## C5 – Complement C5, Equus caballus [A0A9L0RMF3]

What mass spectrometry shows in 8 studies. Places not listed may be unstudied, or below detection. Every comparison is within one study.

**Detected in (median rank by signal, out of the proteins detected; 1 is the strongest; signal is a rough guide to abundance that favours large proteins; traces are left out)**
  synovial fluid | #30 of 420 (2 studies, 12 to 47)
  deep digital flexor tendon | #600 of 3900 (1 study)
  superficial digital flexor tendon | #880 of 4600 (1 study)
  articular cartilage | #740 of 3000 (1 study)
  common digital extensor tendon | #860 of 3800 (1 study)
  dental pulp | #600 of 880 (1 study)
  right atrium | #1200 of 3000 (1 study)
  left atrium | #1600 of 2800 (2 studies, 1400 to 1700)
  left ventricle | #1800 of 2700 (1 study)

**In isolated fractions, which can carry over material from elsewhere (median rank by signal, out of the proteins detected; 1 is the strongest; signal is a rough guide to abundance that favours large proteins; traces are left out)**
  synovial fluid, depleted of abundant proteins | #15 of 280 (1 study)
  blood plasma, depleted of abundant proteins | #30 of 930 (1 study)

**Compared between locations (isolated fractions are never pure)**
  Equus caballus; deep digital flexor tendon vs common digital extensor tendon: 1.6-fold higher (n=19)